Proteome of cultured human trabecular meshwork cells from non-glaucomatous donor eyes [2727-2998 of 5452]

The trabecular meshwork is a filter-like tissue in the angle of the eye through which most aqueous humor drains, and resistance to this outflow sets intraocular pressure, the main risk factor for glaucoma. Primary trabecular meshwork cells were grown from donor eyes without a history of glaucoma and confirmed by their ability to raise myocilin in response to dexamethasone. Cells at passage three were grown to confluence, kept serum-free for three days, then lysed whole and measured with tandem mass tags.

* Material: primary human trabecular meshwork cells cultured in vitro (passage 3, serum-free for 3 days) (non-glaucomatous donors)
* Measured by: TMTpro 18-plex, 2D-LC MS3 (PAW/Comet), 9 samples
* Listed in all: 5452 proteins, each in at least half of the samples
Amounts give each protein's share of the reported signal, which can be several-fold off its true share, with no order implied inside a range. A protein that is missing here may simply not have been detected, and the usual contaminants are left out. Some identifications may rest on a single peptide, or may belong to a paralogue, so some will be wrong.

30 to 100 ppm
symbol,accession,protein
ABHD16A,O95870,Phosphatidylserine lipase ABHD16A
ACVR1,Q04771,Activin receptor type-1
ACY1,Q03154,Aminoacylase-1
AGTRAP,Q6RW13,Type-1 angiotensin II receptor-associated protein
AKAP9,Q99996,A-kinase anchor protein 9
AKR1E2,Q96JD6,"1,5-anhydro-D-fructose reductase"
ANAPC1,Q9H1A4,Anaphase-promoting complex subunit 1
ANKH,Q9HCJ1,Mineralization regulator ANKH
ANP32A,P39687,Acidic leucine-rich nuclear phosphoprotein 32 family member A
ANTXR1,Q9H6X2,Anthrax toxin receptor 1
APPL1,Q9UKG1,DCC-interacting protein 13-alpha
ARFGEF2,Q9Y6D5,Brefeldin A-inhibited guanine nucleotide-exchange protein 2
ARHGAP35,Q9NRY4,Rho GTPase-activating protein 35
ARHGEF11,O15085,Rho guanine nucleotide exchange factor 11
AS3MT,Q9HBK9,Arsenite methyltransferase
ASL,P04424,Argininosuccinate lyase
ATM,Q13315,Serine-protein kinase ATM
ATP6AP2,O75787,Renin receptor
ATXN10,Q9UBB4,Ataxin-10
BABAM1,Q9NWV8,BRISC and BRCA1-A complex member 1
BICC1,Q9H694,Protein bicaudal C homolog 1
BRD4,O60885,Bromodomain-containing protein 4
C8orf82,Q6P1X6,UPF0598 protein C8orf82
CA5B,Q9Y2D0,"Carbonic anhydrase 5B, mitochondrial"
CCDC124,Q96CT7,Coiled-coil domain-containing protein 124
CDC42EP4,Q9H3Q1,Cdc42 effector protein 4
CDC73,Q6P1J9,Parafibromin
CDV3,Q9UKY7,Protein CDV3 homolog
CHMP1B,Q7LBR1,Charged multivesicular body protein 1b
CHMP3,Q9Y3E7,Charged multivesicular body protein 3
CLGN,O14967,Calmegin
CMBL,Q96DG6,Carboxymethylenebutenolidase homolog
CNPY3,Q9BT09,Protein canopy homolog 3
COPZ1,P61923,Coatomer subunit zeta-1
COX7A1,P24310,"Cytochrome c oxidase subunit 7A1, mitochondrial"
CPA4,Q9UI42,Carboxypeptidase A4
CRELD1,Q96HD1,Protein disulfide isomerase CRELD1
CRIM1,Q9NZV1,Cysteine-rich motor neuron 1 protein
CRYZL1,O95825,Quinone oxidoreductase-like protein 1
CUL7,Q14999,Cullin-7
CUX1,P39880,Homeobox protein cut-like 1
DAZAP1,Q96EP5,DAZ-associated protein 1
DCUN1D1,Q96GG9,DCN1-like protein 1
DDAH2,O95865,Putative hydrolase DDAH2
DENND4C,Q5VZ89,DENN domain-containing protein 4C
DHX36,Q9H2U1,ATP-dependent DNA/RNA helicase DHX36
DNAJC1,Q96KC8,DnaJ homolog subfamily C member 1
DPAGT1,Q9H3H5,UDP-N-acetylglucosamine--dolichyl-phosphate N-acetylglucosaminephosphotransferase
DPY19L1,Q2PZI1,Protein C-mannosyl-transferase DPY19L1
DYNC2H1,Q8NCM8,Cytoplasmic dynein 2 heavy chain 1
EFEMP1,Q12805,EGF-containing fibulin-like extracellular matrix protein 1
EFNB2,P52799,Ephrin-B2
EHBP1,Q8NDI1,EH domain-binding protein 1
EMC8,O43402,ER membrane protein complex subunit 8
EPG5,Q9HCE0,Ectopic P granules protein 5 homolog
ERGIC3,Q9Y282,Endoplasmic reticulum-Golgi intermediate compartment protein 3
FAM91A1,Q658Y4,Protein FAM91A1
FBLN1,P23142,Fibulin-1
FBLN2,P98095,Fibulin-2
FDX1,P10109,"Adrenodoxin, mitochondrial"
FEN1,P39748,Flap endonuclease 1
FNDC3B,Q53EP0,Fibronectin type III domain-containing protein 3B
FOCAD,Q5VW36,Focadhesin
FUNDC2,Q9BWH2,FUN14 domain-containing protein 2
GALK1,P51570,Galactokinase
GCAT,O75600,"2-amino-3-ketobutyrate coenzyme A ligase, mitochondrial"
GIGYF2,Q6Y7W6,GRB10-interacting GYF protein 2
GLRX5,Q86SX6,"Glutaredoxin-related protein 5, mitochondrial"
GLYR1,Q49A26,Cytokine-like nuclear factor N-PAC
GMPPA,Q96IJ6,Mannose-1-phosphate guanylyltransferase regulatory subunit alpha
GNL1,P36915,Guanine nucleotide-binding protein-like 1
GRAMD2B,Q96HH9,GRAM domain-containing protein 2B
GSTT2,P0CG29,Glutathione S-transferase theta-2
GTPBP10,A4D1E9,GTP-binding protein 10
HDHD2,Q9H0R4,Haloacid dehalogenase-like hydrolase domain-containing protein 2
HMGA2,P52926,High mobility group protein HMGI-C
HMGN3,Q15651,High mobility group nucleosome-binding domain-containing protein 3
HOOK3,Q86VS8,Protein Hook homolog 3
HSPB8,Q9UJY1,Heat shock protein beta-8
HTATIP2,Q9BUP3,Protein HTATIP2
IFIT1,P09914,Antiviral innate immune response effector IFIT1
IK,Q13123,Protein Red
IKBKB,O14920,Inhibitor of nuclear factor kappa-B kinase subunit beta
INPP5A,Q14642,Inositol polyphosphate-5-phosphatase A
KIF4A,O95239,Chromosome-associated kinesin KIF4A
KIRREL1,Q96J84,Kin of IRRE-like protein 1
KPNA2,P52292,Importin subunit alpha-1
KRR1,Q13601,KRR1 small subunit processome component homolog
LAPTM4A,Q15012,Lysosomal-associated transmembrane protein 4A
LRSAM1,Q6UWE0,E3 ubiquitin-protein ligase LRSAM1
LUC7L2,Q9Y383,Putative RNA-binding protein Luc7-like 2
LXN,Q9BS40,Latexin
MAGOH,P61326,Protein mago nashi homolog
MAN1C1,Q9NR34,"Mannosyl-oligosaccharide 1,2-alpha-mannosidase IC"
MAPRE3,Q9UPY8,Microtubule-associated protein RP/EB family member 3
MCM7,P33993,DNA replication licensing factor MCM7
MCUB,Q9NWR8,"Calcium uniporter regulatory subunit MCUb, mitochondrial"
MET,P08581,Hepatocyte growth factor receptor
MGP,P08493,Matrix Gla protein
MICAL1,Q8TDZ2,[F-actin]-monooxygenase MICAL1
MICAL3,Q7RTP6,[F-actin]-monooxygenase MICAL3
MICU2,Q8IYU8,"Calcium uptake protein 2, mitochondrial"
MIF,P14174,Macrophage migration inhibitory factor
MIPEP,Q99797,Mitochondrial intermediate peptidase
MON2,Q7Z3U7,Protein MON2 homolog
MPV17,P39210,Mitochondrial inner membrane protein Mpv17
MRPL40,Q9NQ50,Large ribosomal subunit protein mL40
MRPS18B,Q9Y676,Small ribosomal subunit protein mS40
MTA2,O94776,Metastasis-associated protein MTA2
MYCBP2,O75592,E3 ubiquitin-protein ligase MYCBP2
NCBP1,Q09161,Nuclear cap-binding protein subunit 1
NDUFAF5,Q5TEU4,"Arginine-hydroxylase NDUFAF5, mitochondrial"
NDUFAF7,Q7L592,"Protein arginine methyltransferase NDUFAF7, mitochondrial"
NEO1,Q92859,Neogenin
NOL11,Q9H8H0,Nucleolar protein 11
NRDE2,Q9H7Z3,Nuclear exosome regulator NRDE2
NUFIP2,Q7Z417,FMR1-interacting protein NUFIP2
NUP210,Q8TEM1,Nuclear pore membrane glycoprotein 210
NUP62,P37198,Nuclear pore glycoprotein p62
OCIAD1,Q9NX40,OCIA domain-containing protein 1
ODR4,Q5SWX8,Protein odr-4 homolog
PAIP1,Q9H074,Polyadenylate-binding protein-interacting protein 1
PCBD1,P61457,Pterin-4-alpha-carbinolamine dehydratase
PDCD10,Q9BUL8,Programmed cell death protein 10
PDGFRA,P16234,Platelet-derived growth factor receptor alpha
PDPK1,O15530,3-phosphoinositide-dependent protein kinase 1
PDXK,O00764,Pyridoxal kinase
PHLDA3,Q9Y5J5,Pleckstrin homology-like domain family A member 3
PIP4P2,Q8N4L2,"Type 2 phosphatidylinositol 4,5-bisphosphate 4-phosphatase"
PMVK,Q15126,Phosphomevalonate kinase
PPM1A,P35813,Protein phosphatase 1A
PPM1F,P49593,Protein phosphatase 1F
PPP6R2,O75170,Serine/threonine-protein phosphatase 6 regulatory subunit 2
PRKACB,P22694,cAMP-dependent protein kinase catalytic subunit beta
PTPN12,Q05209,Tyrosine-protein phosphatase non-receptor type 12
PTPRA,P18433,Receptor-type tyrosine-protein phosphatase alpha
PTPRF,P10586,Receptor-type tyrosine-protein phosphatase F
PURB,Q96QR8,Transcriptional regulator protein Pur-beta
RAB31,Q13636,Ras-related protein Rab-31
RABGEF1,Q9UJ41,Rab5 GDP/GTP exchange factor
RASAL2,Q9UJF2,Ras GTPase-activating protein nGAP
RBM10,P98175,RNA-binding protein 10
RCC2,Q9P258,Protein RCC2
RHOT2,Q8IXI1,Mitochondrial Rho GTPase 2
RIPOR1,Q6ZS17,Rho family-interacting cell polarization regulator 1
RPAP3,Q9H6T3,RNA polymerase II-associated protein 3
RPP30,P78346,Ribonuclease P protein subunit p30
RPRD1B,Q9NQG5,Regulation of nuclear pre-mRNA domain-containing protein 1B
SAR1B,Q9Y6B6,Small COPII coat GTPase SAR1B
SCARA3,Q6AZY7,Scavenger receptor class A member 3
SCARB1,Q8WTV0,Scavenger receptor class B member 1
SCD,O00767,Stearoyl-CoA desaturase
SCO2,O43819,"Protein SCO2 homolog, mitochondrial"
SIRT3,Q9NTG7,"NAD-dependent protein deacetylase sirtuin-3, mitochondrial"
SLC12A4,Q9UP95,Solute carrier family 12 member 4
SLC27A1,Q6PCB7,Long-chain fatty acid transport protein 1
SLC30A9,Q6PML9,"Proton-coupled zinc antiporter SLC30A9, mitochondrial"
SLC67A1,Q96BI1,Solute carrier family 67 member A1
SMARCA4,P51532,SWI/SNF-related matrix-associated actin-dependent regulator of chromatin subfamily A member 4
SMARCA5,O60264,SWI/SNF-related matrix-associated actin-dependent regulator of chromatin subfamily A member 5
SMARCE1,Q969G3,SWI/SNF-related matrix-associated actin-dependent regulator of chromatin subfamily E member 1
SNRNP40,Q96DI7,U5 small nuclear ribonucleoprotein 40 kDa protein
SNRPD1,P62314,Small nuclear ribonucleoprotein Sm D1
SPEG,Q15772,Striated muscle preferentially expressed protein kinase
SPRYD7,Q5W111,SPRY domain-containing protein 7
STON1,Q9Y6Q2,Stonin-1
STX5,Q13190,Syntaxin-5
SYNJ2,O15056,Synaptojanin-2
TAOK3,Q9H2K8,Serine/threonine-protein kinase TAO3
TCAF1,Q9Y4C2,TRPM8 channel-associated factor 1
THBS3,P49746,Thrombospondin-3
THYN1,Q9P016,Thymocyte nuclear protein 1
TIMP3,P35625,Metalloproteinase inhibitor 3
TMEM135,Q86UB9,Transmembrane protein 135
TMEM263,Q8WUH6,Transmembrane protein 263
TMEM30A,Q9NV96,Cell cycle control protein 50A
TMOD2,Q9NZR1,Tropomodulin-2
TOR1AIP2,Q8NFQ8,Torsin-1A-interacting protein 2
TPBG,Q13641,Trophoblast glycoprotein
TRIM21,P19474,E3 ubiquitin-protein ligase TRIM21
TRIM26,Q12899,Tripartite motif-containing protein 26
TRIP10,Q15642,Cdc42-interacting protein 4
TUT7,Q5VYS8,Terminal uridylyltransferase 7
TXNIP,Q9H3M7,Thioredoxin-interacting protein
TXNRD2,Q9NNW7,"Thioredoxin reductase 2, mitochondrial"
UBE2V2,Q15819,Ubiquitin-conjugating enzyme E2 variant 2
UBE3C,Q15386,Ubiquitin-protein ligase E3C
UBXN1,Q04323,UBX domain-containing protein 1
UPF2,Q9HAU5,Regulator of nonsense transcripts 2
UTP4,Q969X6,U3 small nucleolar RNA-associated protein 4 homolog
VCPIP1,Q96JH7,Deubiquitinating protein VCPIP1
VPS8,Q8N3P4,Vacuolar protein sorting-associated protein 8 homolog
WDR33,Q9C0J8,pre-mRNA 3' end processing protein WDR33
WDR75,Q8IWA0,WD repeat-containing protein 75
XPC,Q01831,DNA repair protein complementing XP-C cells
YIPF3,Q9GZM5,Protein YIPF3
ZDHHC3,Q9NYG2,Palmitoyltransferase ZDHHC3

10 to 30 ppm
gene,accession,description
ADSL,P30566,Adenylosuccinate lyase
ASCC2,Q9H1I8,Activating signal cointegrator 1 complex subunit 2
ATG16L1,Q676U5,Autophagy-related protein 16-1
BYSL,Q13895,Bystin
CHST14,Q8NCH0,Carbohydrate sulfotransferase 14
CLEC16A,Q2KHT3,Protein CLEC16A
COG7,P83436,Conserved oligomeric Golgi complex subunit 7
COG8,Q96MW5,Conserved oligomeric Golgi complex subunit 8
CTSC,P53634,Dipeptidyl peptidase 1
CYBC1,Q9BQA9,Cytochrome b-245 chaperone 1
DAD1,P61803,Dolichyl-diphosphooligosaccharide--protein glycosyltransferase subunit DAD1
DDB2,Q92466,DNA damage-binding protein 2
DDX39A,O00148,ATP-dependent RNA helicase DDX39A
DENND10,Q8TCE6,DENN domain-containing protein 10
DUT,P33316,"Deoxyuridine 5'-triphosphate nucleotidohydrolase, mitochondrial"
ECE1,P42892,Endothelin-converting enzyme 1
EEFSEC,P57772,Selenocysteine-specific elongation factor
EFR3A,Q14156,Protein EFR3 homolog A
EIF2B2,P49770,Translation initiation factor eIF2B subunit beta
EIF2D,P41214,Eukaryotic translation initiation factor 2D
EPDR1,Q9UM22,Mammalian ependymin-related protein 1
FAM20B,O75063,Glycosaminoglycan xylosylkinase
GALNS,P34059,N-acetylgalactosamine-6-sulfatase
GJA1,P17302,Gap junction alpha-1 protein
GOLPH3,Q9H4A6,Golgi phosphoprotein 3
ITPRID2,P28290,Protein ITPRID2
KCNAB2,Q13303,Voltage-gated potassium channel subunit beta-2
KDELR2,P33947,ER lumen protein-retaining receptor 2
KIF1C,O43896,Kinesin-like protein KIF1C
KIF2A,O00139,Kinesin-like protein KIF2A
LARP4B,Q92615,La-related protein 4B
LPCAT2,Q7L5N7,Lysophosphatidylcholine acyltransferase 2
LPGAT1,Q92604,Acyl-CoA:lysophosphatidylglycerol acyltransferase 1
LRBA,P50851,Lipopolysaccharide-responsive and beige-like anchor protein
LSG1,Q9H089,Large subunit GTPase 1 homolog
MBOAT2,Q6ZWT7,Membrane-bound glycerophospholipid O-acyltransferase 2
MCM2,P49736,DNA replication licensing factor MCM2
MIX23,Q4VC31,Protein MIX23
MPP1,Q00013,55 kDa erythrocyte membrane protein
MRPL38,Q96DV4,Large ribosomal subunit protein mL38
MTMR12,Q9C0I1,Myotubularin-related protein 12
NEK7,Q8TDX7,Serine/threonine-protein kinase Nek7
NMNAT1,Q9HAN9,Nicotinamide/nicotinic acid mononucleotide adenylyltransferase 1
NOL6,Q9H6R4,Nucleolar protein 6
ORMDL2,Q53FV1,ORM1-like protein 2
PALM,O75781,Paralemmin-1
PEX3,P56589,Peroxisomal biogenesis factor 3
PIK3C3,Q8NEB9,Phosphatidylinositol 3-kinase catalytic subunit type 3
PNPLA8,Q9NP80,Calcium-independent phospholipase A2-gamma
PROCR,Q9UNN8,Endothelial protein C receptor
PTDSS2,Q9BVG9,Phosphatidylserine synthase 2
PWP2,Q15269,Periodic tryptophan protein 2 homolog
RAB27A,P51159,Ras-related protein Rab-27A
RIPK1,Q13546,Receptor-interacting serine/threonine-protein kinase 1
RPLP1,P05386,Large ribosomal subunit protein P1
RRP1,P56182,Ribosomal RNA processing protein 1 homolog A
RRP8,O43159,Ribosomal RNA-processing protein 8
S100A16,Q96FQ6,Protein S100-A16
SCRIB,Q14160,Protein scribble homolog
SDF2L1,Q9HCN8,Stromal cell-derived factor 2-like protein 1
SH3GLB2,Q9NR46,Endophilin-B2
SH3KBP1,Q96B97,SH3 domain-containing kinase-binding protein 1
SIPA1L1,O43166,Signal-induced proliferation-associated 1-like protein 1
TACO1,Q9BSH4,Translational activator of cytochrome c oxidase 1
THUMPD3,Q9BV44,tRNA (guanine(6)-N(2))-methyltransferase THUMP3
TIMM23,O14925,Mitochondrial import inner membrane translocase subunit Tim23
TMEM120A,Q9BXJ8,Transmembrane protein 120A
TPCN1,Q9ULQ1,Two pore channel protein 1
TPD52,P55327,Tumor protein D52
UBAP2,Q5T6F2,Ubiquitin-associated protein 2
UQCR10,Q9UDW1,Cytochrome b-c1 complex subunit 9
UTP14A,Q9BVJ6,U3 small nucleolar RNA-associated protein 14 homolog A
VTA1,Q9NP79,Vacuolar protein sorting-associated protein VTA1 homolog
WDR26,Q9H7D7,WD repeat-containing protein 26
YES1,P07947,Tyrosine-protein kinase Yes